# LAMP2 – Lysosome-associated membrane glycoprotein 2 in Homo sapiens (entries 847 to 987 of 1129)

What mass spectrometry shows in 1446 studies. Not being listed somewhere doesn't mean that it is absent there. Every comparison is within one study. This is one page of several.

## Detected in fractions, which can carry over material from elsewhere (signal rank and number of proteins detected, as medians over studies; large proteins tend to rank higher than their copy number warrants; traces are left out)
EBV B lymphoblastoid cells, cell surface — rank 650 of 2700 (1 study)
HEK293T cells, extracellular vesicles — rank 580 of 2100 (3 studies, 500 to 590)
iPSC-derived astrocytes, extracellular vesicles (Homo sapiens with JC polyomavirus) — rank 780 of 3600 (1 study)
iPSC-derived astrocytes, extracellular vesicles — rank 800 of 3600 (1 study)
fibroblasts, mitochondria — rank 640 of 2300 (1 study)
umbilical vein endothelial cells, mitochondria — rank 720 of 2900 (1 study)
liver, microsomes — rank 850 of 3800 (1 study)
REH cells, cell surface — rank 660 of 2300 (1 study)
MIA PaCa-2 cells, membranes — rank 670 of 2300 (1 study)
SHEP21N cells, membranes — rank 800 of 3200 (1 study)
U2OS cells, mitochondria-enriched membranes — rank 940 of 3900 (1 study)
NCCIT cells, membranes — rank 890 of 3400 (1 study)
N/TERT keratinocytes, cell surface — rank 820 of 2800 (1 study)
fibroblasts, mitochondria-enriched membranes — rank 910 of 3100 (1 study)
SK-N-BE(2)-C cells, plasma membrane — rank 1200 of 4900 (1 study)
hippocampus, RIPA buffer extract — rank 1100 of 4200 (1 study)
LS1034 cells, culture medium — rank 1300 of 5700 (1 study)
liver, low-speed pellet — rank 1000 of 3600 (1 study)
NGP cells, plasma membrane — rank 1300 of 5500 (1 study)
HCT116 cells, nucleus — rank 1200 of 4700 (1 study)
colorectal cancer organoids, culture medium — rank 1100 of 3700 (1 study)
IMR-5 cells, plasma membrane — rank 1200 of 4500 (1 study)
LAPC-4 cells, extracellular vesicles — rank 1400 of 5600 (1 study)
retinal pigment epithelium, mitochondria-enriched fraction — rank 1200 of 4100 (1 study)
A549 cells, early endosomes (Homo sapiens with Influenza A virus) — rank 1700 of 7400 (1 study)
Huh7 cells, cytoplasm — rank 1500 of 5700 (1 study)

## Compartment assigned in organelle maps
lysosome — Flp-In 293 cells, liver, HEK293 cells, SGBS adipocytes, CFBE41o- cells, A549 cells
Golgi apparatus, including endosome and lysosome — HCC827 cells, MCF7 cells, NCI-H322 cells, U251 cells

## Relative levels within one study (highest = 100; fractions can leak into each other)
central nervous system cancer cell lines 100, upper aerodigestive tract cancer cell lines 95, skin cancer cell lines 79, prostate cancer cell lines 77, down to soft tissue cancer cell lines 35
hCMEC/D3 cells plasma membrane 100, hCMEC/D3 cells crude membranes 69, HBMEC/ciB cells plasma membrane 43, HBMEC/ciB cells crude membranes 37
BT-549 cells 100, HCC70 cells 52, HCC1187 cells 49, MCF7 cells 45, down to HCC1937 cells 29
BT-549 cells 100, HCC1599 cells 72, MDA-MB-231 cells 62, MDA-MB-468 cells 54, down to SUM185PE cells 42
cortical neurons 100, neural progenitor cells 45, induced pluripotent stem cells 21
hepatic stellate cells 100, Kupffer cells 79, hepatocytes 34, liver sinusoidal endothelial cells 26
foreskin fibroblasts 100, embryoid bodies 31, induced pluripotent stem cells 26
foreskin fibroblasts 100, embryoid bodies 50, embryonic stem cells 39
foreskin fibroblasts 100, embryoid bodies 97, embryonic stem cells 50
RS4;11 cells cell surface 100, EBV B lymphoblastoid cells cell surface 88, REH cells cell surface 72, TOM-1 cells cell surface 46, down to KOPN-8 cells cell surface 13
HL-60 cells 100, MM6 cells 99, U-937 cells 95, MM1 cells 88, down to HEL92.1.7 cells 13
SK-MEL-3 cells 100, G-361 cells 77, SK-MEL-1 cells 42, SH-4 cells 33, down to A375 cells 13
COG-LL-355h cells 100, TALL-104 cells 80, Kasumi-10 cells 74, COG-LL-394h cells 68, down to 697 cells 22
MDA-MB-231 cells extracellular vesicles 100, ZR-75 cells extracellular vesicles 87, MCF7 cells extracellular vesicles 45, MDA-MB-453 cells extracellular vesicles 29
COR-L24 cells 100, KYSE-270 cells 46, TT cells 43, SU.86.86 cells 32
foreskin fibroblasts 100, 2102Ep cells 49, embryonic stem cells 13
fractions of trophectoderm stem cells: nanovesicles 100, extracellular vesicles 66, whole 28
SNU-387 cells 100, SNU-182 cells 42, Huh7 cells 20, PLC/PRF/5 cells 20, down to HuH-1 cells 8
SK-MEL-2 cells 100, MCF7 cells 64, LPS141 cells 64, NCI-H1975 cells 63, down to Jurkat cells 15
colorectal cancer cell lines culture medium 100, cancer-associated fibroblasts culture medium 49, pancreatic cancer cell lines culture medium 44, lung cancer cell lines culture medium 35
HPAC cells 100, AsPC-1 cells 89, PANC-1 cells 80, MIA PaCa-2 cells 55, down to SW1990 cells 25
SNU-387 cells 100, SNU-182 cells 43, PH5CH-LTm cells 25, PH5CM-LTb1 cells 21, down to HuH-1 cells 8
fractions of blood plasma: depleted of abundant proteins 100, whole 79, extracellular vesicles 35
astrocytes 100, GIN31 cells 82, GIN8 cells 67, GIN28 cells 47
GIN31 cells membranes 100, GIN8 cells membranes 72, astrocytes membranes 54, GIN28 cells membranes 36
JHOC-5 cells 100, CaOV3 cells 100, NIH:OVCAR-3 cells 87, OVSAHO cells 81, down to A2780 cells 45
gastric tumor tissue 100, gastric tumor stroma 37, gastric tumor tissue immune cells 27
fractions of neural stem cells: cytosol 100, whole 89, nucleus 42
fractions of MDA-MB-231 cells: motile vesicles 100, small extracellular vesicles 90, blebbisomes 64, large extracellular vesicles 31

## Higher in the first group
6 Gy irradiation (48 h) vs untreated, in PBRM1 knockout cells — human 1BR3-hTERT immortalized fibroblasts — 1.6× (n=2)
2-cell embryo vs germinal vesicle oocyte — human oocytes and preimplantation embryos from clinically discarded material — 8.3× (n=2)
vemurafenib (24 h) vs untreated — human A375 melanoma cells — 1.9× (n=3)
BRAF-inhibitor-resistant A375R vs parental A375, both DMSO-treated — BRAF-inhibitor-resistant human A375R melanoma cells selected with PLX4032 vs human A375 melanoma cells — 1.5× (n=4)
gefitinib (48 h) vs untreated, both with control siRNA — human A431 epidermoid carcinoma cells — 1.3× (n=3)
gefitinib (48 h) vs untreated, both with BCL6 siRNA — human A431 epidermoid carcinoma cells — 1.3× (n=3)
doxycycline-induced EWSR1-FLI1 knockdown vs untreated — human A673 Ewing sarcoma cells with doxycycline-inducible EWSR1-FLI1 shRNA — 1.6× (n=3)
about 31-33 weeks vs about 20 weeks of gestation — albumin-depleted amniotic fluid from pregnant women — 1.4× (n=7)
term vs second trimester gestation — extracellular vesicles isolated from human amniotic fluid — 2.1× (n=6)
24 h after induction vs uninduced, both DMSO vehicle — chromatin fraction of human BLaER1 cells — 1.8× (n=3)
c9+FTLD-TDP vs healthy control — brain tissue from human donors — 1.6× (n=10)
BT-549 triple-negative breast cancer cells vs non-tumorigenic MCF-10A cells — human BT-549 breast cancer cells vs human MCF-10A breast epithelial cells — 1.9× (n=9)
day 70 vs day 0 of differentiation — human cerebral organoids derived from stem cells — 1.5× (n=4)
day 120 vs day 0 of differentiation — human cerebral organoids derived from stem cells — 1.7× (n=4)
0.1% blood spike-in vs no blood — cerebrospinal fluid from human donors — 12× (n=4)
1% O2 vs 20% O2 for 7 days — primary human coronary artery endothelial cells cultured for 7 days — 2.8× (n=5)
neurons vs neural progenitor cells — cortical neurons differentiated from human induced pluripotent stem cells vs neural progenitor cells differentiated from human induced pluripotent stem cells — 2× (n=6)
cortical organoids (IDMA medium) vs undifferentiated iPSCs — 10-week cortical organoids differentiated from human induced pluripotent stem cells vs human induced pluripotent stem cells (UCLiOO017-A-1 line) — 8.4× (n=3)
cortical organoids (BrainPhys medium) vs undifferentiated iPSCs — 10-week cortical organoids differentiated from human induced pluripotent stem cells vs human induced pluripotent stem cells (UCLiOO017-A-1 line) — 8× (n=3)
Torin plus ATR inhibitor vs Torin alone — cultured human cells (FamB set) — 1.4× (n=4)
STM METTL3 inhibitor vs DMSO — cultured human cells — 1.5× (n=4)
conversion into adipocyte-like cells vs non-converted fibroblasts — normal human dermal fibroblasts cultured in vitro — 2.2× (n=6)
30 days of differentiation vs undifferentiated stem cells — human neocortex-derived neuroepithelial stem cell cultures — 18× (n=3)
60 days of differentiation vs undifferentiated stem cells — human neocortex-derived neuroepithelial stem cell cultures — 23× (n=3)
90 days of differentiation vs undifferentiated stem cells — human neocortex-derived neuroepithelial stem cell cultures — 24× (n=3)
120 days of differentiation vs undifferentiated stem cells — human neocortex-derived neuroepithelial stem cell cultures — 9.2× (n=2)
embryoid body differentiation vs undifferentiated stem cells — embryoid bodies differentiated from human HS980 embryonic stem cells vs human HS980 embryonic stem cells — 1.9× (n=3)
doxycycline-induced EWSR1-FLI1 knockdown vs untreated — human EW-1 Ewing sarcoma cells with doxycycline-inducible EWSR1-FLI1 shRNA — 1.8× (n=3)
doxycycline-induced EWSR1-FLI1 knockdown vs untreated — human EW-22 Ewing sarcoma cells with doxycycline-inducible EWSR1-FLI1 shRNA — 1.5× (n=3)
doxycycline-induced EWSR1-FLI1 knockdown vs untreated — human EW-7 Ewing sarcoma cells with doxycycline-inducible EWSR1-FLI1 shRNA — 1.7× (n=3)
5 µM DDI199 (48 h) vs untreated — patient-derived GNS166 glioma stem cells — 1.8× (n=3)
5 µM FRB44 vs untreated — patient-derived GNS166 glioma stem cells cultured as adherent neural stem cell cultures — 1.9× (n=4)
5 µM FRB56 vs untreated — patient-derived GNS166 glioma stem cells cultured as adherent neural stem cell cultures — 1.8× (n=4)
YRDC knockdown vs control knockdown, both in high threonine medium — human GSC456 glioblastoma stem cells — 1.5× (n=4)
MRPS27 knockout vs wild type — human HEK293 cells — 2.8× (n=4)
ATP5F1B knockout vs wild type — human HEK293 cells — 1.7× (n=3)
hypoxia (1% O2, 1 week) vs normoxia (21% O2) — human HEK293 wild-type cells — 2× (n=3)
TSPAN3 overexpression vs CD63 overexpression — extracellular vesicles from human HEK-293T cells — 1.8× (n=3)
day 11 vs day 7 of culture — human hematopoietic stem cells cultured ex vivo — 2.2× (n=4)
vaccinia virus infection (18 h) vs mock — human HFFF-TERT fibroblasts, cell-surface glycoprotein enrichment — 3× (n=2)
ATRA (10 µM, 72 h) vs no ATRA, wild type — human HL-60 cells — 1.6× (n=2)
Torin2 (24 h) vs DMSO — human HMC3 microglial cells — 2.3× (n=3)
LYN knockout vs wild type — secreted proteins in serum-free conditioned medium of human HS-5 bone marrow stromal cells — quantified only in LYN KO (n=3)
RSL3 vs vehicle (DMSO) — human HT-1080 fibrosarcoma cells — 1.6× (n=3)
PHD2 and GSTP1 double knockout vs control — human HT29 colorectal cancer cells — 2× (n=3)
day 7 vs day 0 of differentiation — human imBMEP-A immortalized bone marrow erythroid progenitor cells — 3.1× (n=8)
induced hepatocytes vs iPSCs, both control — induced hepatocytes differentiated from human iPSCs in culture vs human induced pluripotent stem cells — 6.3× (n=5)
Ngn2-induced neurons (18 days) vs hiPSCs — human hiPSC-derived Ngn2-induced neurons vs human hiPSCs — 2.5× (n=2)
day 1 vs day 0 of neuronal differentiation — H9 human embryonic stem cells differentiating into induced neurons by NGN2 induction — 1.9× (n=2)
day 2 vs day 0 of neuronal differentiation — H9 human embryonic stem cells differentiating into induced neurons by NGN2 induction — 2.4× (n=2)
day 4 vs day 0 of neuronal differentiation — H9 human embryonic stem cells differentiating into induced neurons by NGN2 induction — 2.3× (n=2)
day 6 vs day 0 of neuronal differentiation — H9 human embryonic stem cells differentiating into induced neurons by NGN2 induction — 2.2× (n=2); this study has 3 more such comparisons
9 days of differentiation vs undifferentiated iPSCs — human iPSC-derived NGN2-induced glial-free excitatory neurons (igNeurons) differentiated from iPSCs — 2.1× (n=3)
day 40 neurons vs undifferentiated iPSCs — human iPSC-derived NGN2-induced glial-free excitatory neurons (igNeurons) differentiated from iPSCs — 2.3× (n=3)
day 7 of neuronal induction vs undifferentiated iPSCs — human iPSC-derived cells carrying doxycycline-inducible NGN2, cultured feeder-free — 2.5× (n=3)
day 14 of neuronal induction vs undifferentiated iPSCs — human iPSC-derived cells carrying doxycycline-inducible NGN2, cultured feeder-free — 2.6× (n=3)
day 60 vs day 5 of maturation, wild type — human iPSC-derived cardiomyocytes — 2.5× (n=3)
day 60 vs day 5 of maturation, cTnC D65A mutant — human iPSC-derived cardiomyocytes — 3.5× (n=3)
iPSC-derived endothelial cells (day 21) vs undifferentiated iPSCs — human iPSC-derived endothelial cells vs human induced pluripotent stem cells — 1.9× (n=3)
day 17 of differentiation vs day 0 — human induced pluripotent stem cells differentiated into keratinocytes in culture — 9.5× (n=5)
day 28 of neuronal differentiation vs undifferentiated iPSCs — human KOLF2.1J iPSCs differentiated into neurons in culture — 1.8× (n=5)
day 7 of differentiation vs day 0 iPSCs — human Ff-I01 iPSCs differentiated into hepatocyte-like cells in 2D culture — 1.5× (n=3)
day 9 of differentiation vs day 0 iPSCs — human Ff-I01 iPSCs differentiated into hepatocyte-like cells in 2D culture — 1.8× (n=3)
day 11 of differentiation vs day 0 iPSCs — human Ff-I01 iPSCs differentiated into hepatocyte-like cells in 2D culture — 2.2× (n=3)
day 13 of differentiation vs day 0 iPSCs — human Ff-I01 iPSCs differentiated into hepatocyte-like cells in 2D culture — 3.9× (n=3); this study has 2 more such comparisons
pitavastatin (24 h) vs DMSO, in BRAF-inhibitor resistant cells — human K029A melanoma cells — 1.4× (n=3)
PMA vs untreated, in SNORD127-inactivated cells — human K562 cells with SNORD127 gene inactivated — 2× (n=3)
PMA vs untreated, in SNORD91A-inactivated cells — human K562 cells with SNORD91A gene inactivated — 2× (n=4)
MYLIP knockdown vs non-targeting control — lysosomes isolated by Lyso-IP from human K562 CRISPRi cells (total lysosomal extract) — 1.6× (n=3)
chromophobe renal cell carcinoma tumour vs adjacent healthy kidney tissue — adjacent non-tumour kidney tissue from patients with chromophobe renal cell carcinoma — 5.9× (n=10)
differentiation day 1 (24 h) vs proliferating myoblasts (day -1) — immortalized human KM155C25 skeletal muscle satellite cells — 1.5× (n=3)
differentiation day 2 (48 h) vs proliferating myoblasts (day -1) — immortalized human KM155C25 skeletal muscle satellite cells — 1.5× (n=3)
differentiation day 3 (72 h) vs proliferating myoblasts (day -1) — immortalized human KM155C25 skeletal muscle satellite cells — 1.4× (n=3)
differentiation day 4 (96 h) vs proliferating myoblasts (day -1) — immortalized human KM155C25 skeletal muscle satellite cells — 1.3× (n=3)
hepatocellular carcinoma tumor vs adjacent non-tumorous liver — immune cell-depleted cell pellets (tumor, hepatocyte and stromal cells) from liver tissue of patients with hepatocellular carcinoma — 1.7× (n=29)
LNCaP prostate cancer cells vs benign RWPE-1 cells, both in MEM — human LNCaP prostate cancer cells vs human RWPE-1 benign prostate epithelial cells — 1.8× (n=3)
compound T (48 h) vs DMSO — human LNCaP cells — 1.6× (n=3)
day 15 of differentiation vs day 0, wild type — human LUHMES cells differentiated towards neurons in culture — 3.5× (n=3)
TGF-β1 (10 days) vs untreated — human MCF10A cells — 1.5× (n=2)
miR-200c knockout vs wild type, both treated with 5 µM doxorubicin for 6 h — human MCF7 breast cancer cells — 1.9× (n=3)
FGF2 (24 h) vs control — human MCF-7 breast cancer cells — 1.6× (n=3)
NEDD4 siRNA knockdown vs control siRNA — human MDA-MB-231 breast cancer cells — 1.5× (n=3)
palbociclib (7 days) vs DMSO, in serum-containing medium — human MDA-MB-231 breast cancer cells — 2× (n=2)
palbociclib (7 days) vs DMSO, serum-free medium for the last 24 h — human MDA-MB-231 breast cancer cells — 2× (n=3)